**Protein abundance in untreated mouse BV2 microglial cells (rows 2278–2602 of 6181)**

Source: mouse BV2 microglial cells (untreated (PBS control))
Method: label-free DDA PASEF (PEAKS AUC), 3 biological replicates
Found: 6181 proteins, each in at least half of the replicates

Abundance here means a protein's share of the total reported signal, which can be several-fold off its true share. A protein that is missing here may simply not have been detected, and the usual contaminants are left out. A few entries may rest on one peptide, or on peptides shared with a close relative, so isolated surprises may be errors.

Mitochondrial 2-oxoglutarate/malate carrier protein (Slc25a11) [Q9CR62] — 68 ppm
Chromatin assembly factor 1 subunit A (Chaf1a) [Q9QWF0] — 68 ppm
Selenoprotein F (Selenof) [Q9ERR7] — 68 ppm
tRNA (guanine-N(7)-)-methyltransferase (Mettl1) [Q9Z120] — 68 ppm
WD repeat-containing protein 89 (Wdr89) [Q9D0R9] — 68 ppm
Testis-expressed protein 10 (Tex10) [Q3URQ0] — 68 ppm
sn-1-specific diacylglycerol lipase ABHD11 (Abhd11) [Q8K4F5] — 68 ppm
Cyclic GMP-AMP synthase (Cgas) [Q8C6L5] — 68 ppm
Tudor-interacting repair regulator protein (Nudt16l1) [Q8VHN8] — 68 ppm
Rho-related GTP-binding protein RhoG (Rhog) [P84096] — 68 ppm
Dephospho-CoA kinase domain-containing protein (Dcakd) [Q8BHC4] — 68 ppm
Methylmalonyl-CoA mutase, mitochondrial (Mmut) [P16332] — 68 ppm
Signal peptidase complex subunit 1 (Spcs1) [Q9D958] — 68 ppm
Serine/arginine-rich splicing factor 9 (Srsf9) [Q9D0B0] — 68 ppm
Protein OS-9 (Os9) [Q8K2C7] — 67 ppm
Brefeldin A-inhibited guanine nucleotide-exchange protein 2 (Arfgef2) [A2A5R2] — 67 ppm
Protein spinster homolog 1 (Spns1) [Q8R0G7] — 67 ppm
Separin (Espl1) [P60330] — 67 ppm
Serine/threonine-protein kinase 10 (Stk10) [O55098] — 67 ppm
Eukaryotic translation initiation factor 4 gamma 3 (Eif4g3) [Q80XI3] — 67 ppm
Thymocyte nuclear protein 1 (Thyn1) [Q91YJ3] — 67 ppm
Phostensin (Ppp1r18) [Q8BQ30] — 67 ppm
Probable helicase with zinc finger domain (Helz) [Q6DFV5] — 67 ppm
Ras association domain-containing protein 2 (Rassf2) [Q8BMS9] — 67 ppm
Lipoamide acyltransferase component of branched-chain alpha-keto acid dehydrogenase complex, mitochondrial (Dbt) [P53395] — 67 ppm
Aurora kinase B (Aurkb) [O70126] — 67 ppm
Actin-related protein 8 (Actr8) [Q8R2S9] — 67 ppm
Serine beta-lactamase-like protein LACTB, mitochondrial (Lactb) [Q9EP89] — 67 ppm
Inverted formin-2 (Inf2) [Q0GNC1] — 67 ppm
Activator of basal transcription 1 (Abt1) [Q9QYL7] — 67 ppm
Protein EVI2B (Evi2b) [Q8VD58] — 67 ppm
Endoplasmic reticulum aminopeptidase 1 (Erap1) [Q9EQH2] — 67 ppm
TBC1 domain family member 15 (Tbc1d15) [Q9CXF4] — 67 ppm
Stromal cell-derived factor 2 (Sdf2) [Q9DCT5] — 67 ppm
Elongation factor G, mitochondrial (Gfm1) [Q8K0D5] — 67 ppm
CD44 antigen (Cd44) [P15379] — 67 ppm
tRNA methyltransferase 10 homolog C (Trmt10c) [Q3UFY8] — 67 ppm
Coiled-coil domain-containing protein 43 (Ccdc43) [Q9CR29] — 67 ppm
Ras-related protein Rab-18 (Rab18) [P35293] — 66 ppm
Interferon-induced very large GTPase 1 (Gvin1) [Q80SU7] — 66 ppm
Protein CUSTOS (Custos) [Q3UY34] — 66 ppm
Replication factor C subunit 2 (Rfc2) [Q9WUK4] — 66 ppm
Denticleless protein homolog (Dtl) [Q3TLR7] — 66 ppm
WD repeat-containing protein 48 (Wdr48) [Q8BH57] — 66 ppm
AP-3 complex subunit delta-1 (Ap3d1) [O54774] — 66 ppm
Protein argonaute-2 (Ago2) [Q8CJG0] — 66 ppm
Methionine--tRNA ligase, mitochondrial (Mars2) [Q499X9] — 66 ppm
mRNA decay activator protein ZFP36L2 (Zfp36l2) [P23949] — 66 ppm
DnaJ homolog subfamily C member 5 (Dnajc5) [P60904] — 66 ppm
Scaffold protein ILK (Ilk) [O55222] — 66 ppm
Small ribosomal subunit protein uS7m (Mrps7) [Q80X85] — 66 ppm
Proteasomal ubiquitin receptor ADRM1 (Adrm1) [Q9JKV1] — 66 ppm
Sigma non-opioid intracellular receptor 1 (Sigmar1) [O55242] — 66 ppm
Threonine--tRNA ligase, mitochondrial (Tars2) [Q3UQ84] — 66 ppm
Atp5md — 66 ppm
Glycolipid transfer protein (Gltp) [Q9JL62] — 66 ppm
Guanine nucleotide-binding protein G(i) subunit alpha-2 (Gnai2) [P08752] — 66 ppm
Ribosomal RNA processing protein 1 homolog A (Rrp1) [P56183] — 66 ppm
Myc-associated zinc finger protein (Maz) [P56671] — 66 ppm
Oligoribonuclease, mitochondrial (Rexo2) [Q9D8S4] — 66 ppm
D-aminoacyl-tRNA deacylase 1 (Dtd1) [Q9DD18] — 66 ppm
Chromodomain-helicase-DNA-binding protein 1-like (Chd1l) [Q9CXF7] — 65 ppm
Adenylate kinase isoenzyme 1 (Ak1) [Q9R0Y5] — 65 ppm
Adenosine 5'-monophosphoramidase HINT1 (Hint1) [P70349] — 65 ppm
Zinc finger protein 830 (Znf830) [Q8R1N0] — 65 ppm
Unconventional myosin-IXb (Myo9b) [Q9QY06] — 65 ppm
Ubiquitin-conjugating enzyme E2 T (Ube2t) [Q9CQ37] — 65 ppm
Cohesin subunit SA-1 (Stag1) [Q9D3E6] — 65 ppm
Small ribosomal subunit protein mS37 (Chchd1) [Q9CQA6] — 65 ppm
Sorting nexin-27 (Snx27) [Q3UHD6] — 65 ppm
Argininosuccinate lyase (Asl) [Q91YI0] — 65 ppm
BRCA2 and CDKN1A-interacting protein (Bccip) [Q9CWI3] — 65 ppm
H/ACA ribonucleoprotein complex subunit 1 (Gar1) [Q9CY66] — 65 ppm
Deoxynucleotidyltransferase terminal-interacting protein 2 (Dnttip2) [Q8R2M2] — 65 ppm
Large ribosomal subunit protein uL30m (Mrpl30) [Q9D7N6] — 65 ppm
Large ribosomal subunit protein mL37 (Mrpl37) [Q921S7] — 65 ppm
Endothelin-converting enzyme 1 (Ece1) [Q4PZA2] — 65 ppm
pre-mRNA 3' end processing protein WDR33 (Wdr33) [Q8K4P0] — 65 ppm
La-related protein 7 (Larp7) [Q05CL8] — 65 ppm
Ribosomal RNA-processing protein 8 (Rrp8) [Q9DB85] — 65 ppm
High affinity immunoglobulin epsilon receptor subunit gamma (Fcer1g) [P20491] — 65 ppm
DET1- and DDB1-associated protein 1 (Dda1) [Q9D9Z5] — 65 ppm
Protein FAM50B (Fam50b) [Q9WTJ8] — 65 ppm
Apolipoprotein B receptor (Apobr) [Q8VBT6] — 65 ppm
Cyclin-dependent kinase 2 (Cdk2) [P97377] — 64 ppm
GTP:AMP phosphotransferase AK3, mitochondrial (Ak3) [Q9WTP7] — 64 ppm
NHL repeat-containing protein 2 (Nhlrc2) [Q8BZW8] — 64 ppm
Protein VAC14 homolog (Vac14) [Q80WQ2] — 64 ppm
Retinoid-inducible serine carboxypeptidase (Scpep1) [Q920A5] — 64 ppm
RNA-binding protein 39 (Rbm39) [Q8VH51] — 64 ppm
Peroxisomal membrane protein PEX14 (Pex14) [Q9R0A0] — 64 ppm
Nuclear speckle splicing regulatory protein 1 (Nsrp1) [Q5NCR9] — 64 ppm
Serine/threonine-protein kinase 4 (Stk4) [Q9JI11] — 64 ppm
Ubiquitin carboxyl-terminal hydrolase 39 (Usp39) [Q3TIX9] — 64 ppm
Survival motor neuron protein (Smn1) [P97801] — 64 ppm
Peroxisomal targeting signal 1 receptor (Pex5) [O09012] — 64 ppm
Suppressor of SWI4 1 homolog (Ppan) [Q91YU8] — 64 ppm
ADP-ribosylation factor-binding protein GGA2 (Gga2) [Q6P5E6] — 64 ppm
Glycogen [starch] synthase, muscle (Gys1) [Q9Z1E4] — 64 ppm
RNA polymerase-associated protein LEO1 (Leo1) [Q5XJE5] — 64 ppm
COP9 signalosome complex subunit 8 (Cops8) [Q8VBV7] — 64 ppm
Squalene monooxygenase (Sqle) [P52019] — 64 ppm
RNA-binding protein 34 (Rbm34) [Q8C5L7] — 64 ppm
Leucyl-cystinyl aminopeptidase (Lnpep) [Q8C129] — 64 ppm
Ras-related protein Rab-5B (Rab5b) [P61021] — 64 ppm
Contactin-1 (Cntn1) [P12960] — 64 ppm
Peptidyl-prolyl cis-trans isomerase G (Ppig) [A2AR02] — 64 ppm
DNA primase large subunit (Prim2) [P33610] — 63 ppm
Cohesin subunit SA-2 (Stag2) [O35638] — 63 ppm
Tubulin gamma-2 chain (Tubg2) [Q8VCK3] — 63 ppm
Nuclear pore membrane glycoprotein 210 (Nup210) [Q9QY81] — 63 ppm
Methyl-CpG-binding domain protein 3 (Mbd3) [Q9Z2D8] — 63 ppm
CAP-Gly domain-containing linker protein 1 (Clip1) [Q922J3] — 63 ppm
55 kDa erythrocyte membrane protein (Mpp1) [P70290] — 63 ppm
Cytochrome b-c1 complex subunit 9 (Uqcr10) [Q8R1I1] — 63 ppm
NADH dehydrogenase [ubiquinone] 1 beta subcomplex subunit 4 (Ndufb4) [Q9CQC7] — 63 ppm
Sorting nexin-4 (Snx4) [Q91YJ2] — 63 ppm
UAP56-interacting factor (Fyttd1) [Q91Z49] — 63 ppm
Dedicator of cytokinesis protein 10 (Dock10) [Q8BZN6] — 63 ppm
DNA replication complex GINS protein PSF3 (Gins3) [Q9CY94] — 63 ppm
Nucleolar complex protein 3 homolog (Noc3l) [Q8VI84] — 63 ppm
Neurabin-2 (Ppp1r9b) [Q6R891] — 63 ppm
Diexf — 63 ppm
CLK4-associating serine/arginine rich protein (Clasrp) [Q8CFC7] — 62 ppm
Emerin (Emd) [O08579] — 62 ppm
FAS-associated factor 1 (Faf1) [P54731] — 62 ppm
Transmembrane protein 14C (Tmem14c) [Q9CQN6] — 62 ppm
Ras-related protein Rab-9A (Rab9a) [Q9R0M6] — 62 ppm
Non-structural maintenance of chromosomes element 1 homolog (Nsmce1) [Q9D720] — 62 ppm
Brefeldin A-inhibited guanine nucleotide-exchange protein 1 (Arfgef1) [G3X9K3] — 62 ppm
V-type proton ATPase subunit S1 (Atp6ap1) [Q9R1Q9] — 62 ppm
NADH dehydrogenase [ubiquinone] 1 beta subcomplex subunit 1 (Ndufb1) [P0DN34] — 62 ppm
Small ribosomal subunit protein uS10m (Mrps10) [Q80ZK0] — 62 ppm
Ubiquinone biosynthesis protein COQ9, mitochondrial (Coq9) [Q8K1Z0] — 62 ppm
Active regulator of SIRT1 (Rps19bp1) [Q8C6B9] — 62 ppm
Methionine synthase (Mtr) [A6H5Y3] — 62 ppm
Eukaryotic translation initiation factor 3 subunit K (Eif3k) [Q9DBZ5] — 62 ppm
Corepressor interacting with RBPJ 1 (Cir1) [Q9DA19] — 62 ppm
Histone-lysine N-methyltransferase SETD1A (Setd1a) [E9PYH6] — 62 ppm
Fer-1-like protein 5 (Fer1l5) [P0DM40] — 62 ppm
Tuftelin-interacting protein 11 (Tfip11) [Q9ERA6] — 62 ppm
Poly [ADP-ribose] polymerase 2 (Parp2) [O88554] — 62 ppm
Proteasome activator complex subunit 4 (Psme4) [Q5SSW2] — 62 ppm
Pol — 62 ppm
Inner centromere protein (Incenp) [Q9WU62] — 62 ppm
Box C/D snoRNA protein 1 (Znhit6) [Q3UFB2] — 62 ppm
Synaptobrevin homolog YKT6 (Ykt6) [Q9CQW1] — 62 ppm
Protein polybromo-1 (Pbrm1) [Q8BSQ9] — 61 ppm
CDGSH iron-sulfur domain-containing protein 2 (Cisd2) [Q9CQB5] — 61 ppm
Oxysterol-binding protein 1 (Osbp) [Q3B7Z2] — 61 ppm
A-kinase anchor protein 10, mitochondrial (Akap10) [O88845] — 61 ppm
Syntaxin-12 (Stx12) [Q9ER00] — 61 ppm
Unconventional myosin-Va (Myo5a) [Q99104] — 61 ppm
Cell death regulator Aven (Aven) [Q9D9K3] — 61 ppm
Glycerol-3-phosphate phosphatase (Pgp) [Q8CHP8] — 61 ppm
ATPase WRNIP1 (Wrnip1) [Q91XU0] — 61 ppm
1,4-alpha-glucan-branching enzyme (Gbe1) [Q9D6Y9] — 61 ppm
Hyaluronan mediated motility receptor (Hmmr) [Q00547] — 61 ppm
Dedicator of cytokinesis protein 11 (Dock11) [A2AF47] — 61 ppm
DNA polymerase epsilon catalytic subunit A (Pole) [Q9WVF7] — 61 ppm
Cleavage and polyadenylation specificity factor subunit 7 (Cpsf7) [Q8BTV2] — 61 ppm
Glutamine amidotransferase-like class 1 domain-containing protein 1 (Gatd1) [Q8BFQ8] — 61 ppm
E3 ubiquitin-protein ligase MYCBP2 (Mycbp2) [Q7TPH6] — 61 ppm
U3 small nucleolar RNA-associated protein NOL7 (Nol7) [Q9D7Z3] — 61 ppm
Transcription initiation factor TFIID subunit 10 (Taf10) [Q8K0H5] — 61 ppm
Succinate dehydrogenase [ubiquinone] cytochrome b small subunit, mitochondrial (Sdhd) [Q9CXV1] — 61 ppm
Endoplasmic reticulum junction formation protein lunapark (Lnpk) [Q7TQ95] — 60 ppm
Tetratricopeptide repeat protein 39B (Ttc39b) [Q8BYY4] — 60 ppm
Vacuolar protein sorting-associated protein 33A (Vps33a) [Q9D2N9] — 60 ppm
ADP-ribosylation factor-like protein 1 (Arl1) [P61211] — 60 ppm
Rho family-interacting cell polarization regulator 1 (Ripor1) [Q68FE6] — 60 ppm
Probable U3 small nucleolar RNA-associated protein 11 (Utp11) [Q9CZJ1] — 60 ppm
Complex I assembly factor ACAD9, mitochondrial (Acad9) [Q8JZN5] — 60 ppm
ADP-ribosylation factor-like protein 8A (Arl8a) [Q8VEH3] — 60 ppm
NADH dehydrogenase [ubiquinone] iron-sulfur protein 4, mitochondrial (Ndufs4) [Q9CXZ1] — 60 ppm
FAST kinase domain-containing protein 4 (Tbrg4) [Q91YM4] — 60 ppm
3-hydroxyisobutyrate dehydrogenase, mitochondrial (Hibadh) [Q99L13] — 60 ppm
Pleckstrin homology domain-containing family O member 1 (Plekho1) [Q9JIY0] — 60 ppm
Caspase recruitment domain-containing protein 11 (Card11) [Q8CIS0] — 60 ppm
Polycomb protein EED (Eed) [Q921E6] — 60 ppm
DDB1- and CUL4-associated factor 1 (Dcaf1) [Q80TR8] — 60 ppm
DNA-binding protein Ikaros (Ikzf1) [Q03267] — 60 ppm
Sphingomyelin phosphodiesterase 4 (Smpd4) [Q6ZPR5] — 60 ppm
Syntaxin-4 (Stx4) [P70452] — 60 ppm
Golgi membrane protein 1 (Golm1) [Q91XA2] — 60 ppm
Spermatogenesis-associated serine-rich protein 2 (Spats2) [Q8K1N4] — 60 ppm
Phosphoglycerate kinase 2 (Pgk2) [P09041] — 60 ppm
RNA 3'-terminal phosphate cyclase-like protein (Rcl1) [Q9JJT0] — 60 ppm
Disintegrin and metalloproteinase domain-containing protein 17 (Adam17) [Q9Z0F8] — 60 ppm
CST complex subunit CTC1 (Ctc1) [Q5SUQ9] — 60 ppm
Alanyl-tRNA editing protein Aarsd1 (Aarsd1) [Q3THG9] — 59 ppm
Immunity-related GTPase family M protein 1 (Irgm1) [Q60766] — 59 ppm
Cytoplasmic tRNA 2-thiolation protein 2 (Ctu2) [Q3U308] — 59 ppm
Charged multivesicular body protein 7 (Chmp7) [Q8R1T1] — 59 ppm
NADH dehydrogenase [ubiquinone] 1 alpha subcomplex subunit 10, mitochondrial (Ndufa10) [Q99LC3] — 59 ppm
Slc9a3r1 — 59 ppm
Lymphocyte-specific protein 1 (Lsp1) [P19973] — 59 ppm
TNFAIP3-interacting protein 1 (Tnip1) [Q9WUU8] — 59 ppm
Adapter molecule crk (Crk) [Q64010] — 59 ppm
Mitochondrial import receptor subunit TOM7 homolog (Tomm7) [Q9D173] — 59 ppm
Centrin-2 (Cetn2) [Q9R1K9] — 59 ppm
Retinol dehydrogenase 11 (Rdh11) [Q9QYF1] — 59 ppm
Cyclin-dependent kinase 2-associated protein 1 (Cdk2ap1) [O35207] — 59 ppm
Annexin A4 (Anxa4) [P97429] — 59 ppm
F-box-like/WD repeat-containing protein TBL1X (Tbl1x) [Q9QXE7] — 59 ppm
Thioredoxin-related transmembrane protein 1 (Tmx1) [Q8VBT0] — 59 ppm
PH and SEC7 domain-containing protein 4 (Psd4) [Q8BLR5] — 59 ppm
Transmembrane protein 160 (Tmem160) [Q9D938] — 58 ppm
1-phosphatidylinositol 4,5-bisphosphate phosphodiesterase beta-3 (Plcb3) [P51432] — 58 ppm
PSME3-interacting protein (Psme3ip1) [Q91WE2] — 58 ppm
(E3-independent) E2 ubiquitin-conjugating enzyme UBE2O (Ube2o) [Q6ZPJ3] — 58 ppm
E3 ubiquitin-protein ligase PPP1R11 (Ppp1r11) [Q8K1L5] — 58 ppm
Ceramide transfer protein (Cert1) [Q9EQG9] — 58 ppm
A-kinase anchor protein 9 (Akap9) [Q70FJ1] — 58 ppm
Ribonuclease H2 subunit A (Rnaseh2a) [Q9CWY8] — 58 ppm
KH domain-containing RNA-binding protein QKI (Qki) [Q9QYS9] — 58 ppm
Sec1 family domain-containing protein 2 (Scfd2) [Q8BTY8] — 58 ppm
Conserved oligomeric Golgi complex subunit 1 (Cog1) [Q9Z160] — 58 ppm
Rho guanine nucleotide exchange factor 10-like protein (Arhgef10l) [A2AWP8] — 58 ppm
Myosin regulatory light polypeptide 9 (Myl9) [Q9CQ19] — 58 ppm
Exocyst complex component 4 (Exoc4) [O35382] — 58 ppm
MIT domain-containing protein 1 (Mitd1) [Q8VDV8] — 58 ppm
Reticulophagy regulator 1 (Retreg1) [Q8VE91] — 58 ppm
Filamin-binding LIM protein 1 (Fblim1) [Q71FD7] — 58 ppm
Small nuclear ribonucleoprotein-associated protein B (Snrpb) [P27048] — 58 ppm
Stearoyl-CoA desaturase 2 (Scd2) [P13011] — 58 ppm
Gem-associated protein 6 (Gemin6) [Q9CX53] — 58 ppm
AP-3 complex subunit beta-1 (Ap3b1) [Q9Z1T1] — 58 ppm
RNA polymerase-associated protein RTF1 homolog (Rtf1) [A2AQ19] — 58 ppm
Rab GTPase-activating protein 1 (Rabgap1) [A2AWA9] — 58 ppm
Sentrin-specific protease 1 (Senp1) [P59110] — 58 ppm
Formin-like protein 3 (Fmnl3) [Q6ZPF4] — 58 ppm
Disco-interacting protein 2 homolog B (Dip2b) [Q3UH60] — 58 ppm
Heterochromatin protein 1-binding protein 3 (Hp1bp3) [Q3TEA8] — 58 ppm
OTU domain-containing protein 5 (Otud5) [Q3U2S4] — 58 ppm
Patatin-like phospholipase domain-containing protein 7 (Pnpla7) [A2AJ88] — 58 ppm
Clathrin light chain B (Cltb) [Q6IRU5] — 58 ppm
DNA topoisomerase 2-binding protein 1 (Topbp1) [Q6ZQF0] — 58 ppm
Pre-mRNA-splicing factor SYF1 (Xab2) [Q9DCD2] — 58 ppm
Ubiquitin carboxyl-terminal hydrolase 36 (Usp36) [B1AQJ2] — 58 ppm
Ras-related protein Rab-6A (Rab6a) [P35279] — 58 ppm
Dehydrogenase/reductase SDR family member 4 (Dhrs4) [Q99LB2] — 57 ppm
Crk-like protein (Crkl) [P47941] — 57 ppm
Nucleoporin NDC1 (Ndc1) [Q8VCB1] — 57 ppm
Mitotic spindle assembly checkpoint protein MAD1 (Mad1l1) [Q9WTX8] — 57 ppm
Fatty acid-binding protein, heart (Fabp3) [P11404] — 57 ppm
Chromobox protein homolog 1 (Cbx1) [P83917] — 57 ppm
Sodium/potassium-transporting ATPase subunit alpha-2 (Atp1a2) [Q6PIE5] — 57 ppm
Dedicator of cytokinesis protein 4 (Dock4) [P59764] — 57 ppm
Protein PAT1 homolog 1 (Patl1) [Q3TC46] — 57 ppm
Trafficking protein particle complex subunit 11 (Trappc11) [B2RXC1] — 57 ppm
Legumain (Lgmn) [O89017] — 57 ppm
Ubiquitin-conjugating enzyme E2 Z (Ube2z) [Q3UE37] — 57 ppm
1-acyl-sn-glycerol-3-phosphate acyltransferase epsilon (Agpat5) [Q9D1E8] — 57 ppm
Microtubule-associated protein 10 (Map10) [Q8BJS7] — 57 ppm
Short-chain specific acyl-CoA dehydrogenase, mitochondrial (Acads) [Q07417] — 57 ppm
Mitogen-activated protein kinase kinase kinase kinase 5 (Map4k5) [Q8BPM2] — 57 ppm
Cdc42-interacting protein 4 (Trip10) [Q8CJ53] — 57 ppm
Succinate dehydrogenase assembly factor 2, mitochondrial (Sdhaf2) [Q8C6I2] — 57 ppm
Cyclin-dependent kinase 12 (Cdk12) [Q14AX6] — 57 ppm
H-2 class II histocompatibility antigen gamma chain (Cd74) [P04441] — 57 ppm
Acyl-CoA-binding domain-containing protein 6 (Acbd6) [Q9D061] — 56 ppm
Forkhead box protein K1 (Foxk1) [P42128] — 56 ppm
Death domain-associated protein 6 (Daxx) [O35613] — 56 ppm
Protein Abitram (Abitram) [Q80ZQ9] — 56 ppm
Syntenin-1 (Sdcbp) [O08992] — 56 ppm
Traf2 and NCK-interacting protein kinase (Tnik) [P83510] — 56 ppm
ATP-dependent zinc metalloprotease YME1L1 (Yme1l1) [O88967] — 56 ppm
Tubulin-specific chaperone D (Tbcd) [Q8BYA0] — 56 ppm
CCR4-NOT transcription complex subunit 3 (Cnot3) [Q8K0V4] — 56 ppm
High mobility group protein 20A (Hmg20a) [Q9DC33] — 56 ppm
Large ribosomal subunit protein mL65 (Mrps30) [Q9D0G0] — 56 ppm
Pre-mRNA-splicing factor RBM22 (Rbm22) [Q8BHS3] — 56 ppm
Fatty acid CoA ligase Acsl3 (Acsl3) [Q9CZW4] — 56 ppm
PIH1 domain-containing protein 1 (Pih1d1) [Q9CQJ2] — 56 ppm
Aflatoxin B1 aldehyde reductase member 2 (Akr7a2) [Q8CG76] — 56 ppm
Metaxin-2 (Mtx2) [O88441] — 56 ppm
Vacuolar protein sorting-associated protein VTA1 homolog (Vta1) [Q9CR26] — 56 ppm
Protein S100-A11 (S100a11) [P50543] — 56 ppm
Transforming acidic coiled-coil-containing protein 3 (Tacc3) [Q9JJ11] — 56 ppm
Lipid droplet-regulating VLDL assembly factor AUP1 (Aup1) [P70295] — 56 ppm
Cullin-5 (Cul5) [Q9D5V5] — 56 ppm
V-type proton ATPase subunit D (Atp6v1d) [P57746] — 56 ppm
DnaJ homolog subfamily C member 10 (Dnajc10) [Q9DC23] — 56 ppm
Vacuolar protein sorting-associated protein 18 homolog (Vps18) [Q8R307] — 55 ppm
Ribosomal protein S6 kinase alpha-3 (Rps6ka3) [P18654] — 55 ppm
7SK snRNA methylphosphate capping enzyme (Mepce) [Q8K3A9] — 55 ppm
Signal recognition particle receptor subunit alpha (Srpra) [Q9DBG7] — 55 ppm
ADP-ribosylation factor-like protein 8B (Arl8b) [Q9CQW2] — 55 ppm
COP9 signalosome complex subunit 6 (Cops6) [O88545] — 55 ppm
Carnitine O-palmitoyltransferase 2, mitochondrial (Cpt2) [P52825] — 55 ppm
Serine/threonine-protein kinase Nek9 (Nek9) [Q8K1R7] — 55 ppm
Lanosterol synthase (Lss) [Q8BLN5] — 55 ppm
Ubiquitin-like protein ISG15 (Isg15) [Q64339] — 55 ppm
Myb-related protein B (Mybl2) [P48972] — 55 ppm
Synergin gamma (Synrg) [Q5SV85] — 55 ppm
Transmembrane 9 superfamily member 4 (Tm9sf4) [Q8BH24] — 55 ppm
Tetratricopeptide repeat protein 9C (Ttc9c) [Q810A3] — 55 ppm
Glycogen synthase kinase-3 beta (Gsk3b) [Q9WV60] — 55 ppm
Mitochondrial intermembrane space import and assembly protein 40 (Chchd4) [Q8VEA4] — 55 ppm
BRI3-binding protein (Bri3bp) [Q8BXV2] — 55 ppm
Beta-actin-like protein 2 (Actbl2) [Q8BFZ3] — 55 ppm
Transmembrane protein 11, mitochondrial (Tmem11) [Q8BK08] — 55 ppm
Mitochondrial carrier homolog 2 (Mtch2) [Q791V5] — 55 ppm
Polycomb protein Suz12 (Suz12) [Q80U70] — 55 ppm
Nesprin-3 (Syne3) [Q4FZC9] — 54 ppm
C-Jun-amino-terminal kinase-interacting protein 4 (Spag9) [Q58A65] — 54 ppm
Protein N-lysine methyltransferase METTL21D (Vcpkmt) [Q8C436] — 54 ppm
Histone H2A type 2-B (H2ac21) [Q64522] — 54 ppm
Large neutral amino acids transporter small subunit 1 (Slc7a5) [Q9Z127] — 54 ppm
Muskelin (Mkln1) [O89050] — 54 ppm
DNA excision repair protein ERCC-6-like (Ercc6l) [Q8BHK9] — 54 ppm
Myocyte-specific enhancer factor 2A (Mef2a) [Q60929] — 54 ppm
Epidermal growth factor receptor substrate 15-like 1 (Eps15l1) [Q60902] — 54 ppm
Coiled-coil domain-containing protein 137 (Ccdc137) [Q8R0K4] — 54 ppm
Centromere-associated protein E (Cenpe) [Q6RT24] — 54 ppm
WD repeat- and FYVE domain-containing protein 4 (Wdfy4) [E9Q2M9] — 54 ppm
Integrin alpha-M (Itgam) [P05555] — 54 ppm
SWI/SNF complex subunit SMARCC2 (Smarcc2) [Q6PDG5] — 54 ppm
Microtubule-associated protein 1 light chain 3 beta (Map1lc3b) [Q9CQV6] — 54 ppm
Cytoplasmic aconitate hydratase (Aco1) [P28271] — 54 ppm
Elongation factor Ts, mitochondrial (Tsfm) [Q9CZR8] — 54 ppm
Tumor necrosis factor receptor type 1-associated DEATH domain protein (Tradd) [Q3U0V2] — 54 ppm
Interferon-inducible double-stranded RNA-dependent protein kinase activator A (Prkra) [Q9WTX2] — 53 ppm
Pyrroline-5-carboxylate reductase 1, mitochondrial (Pycr1) [Q922W5] — 53 ppm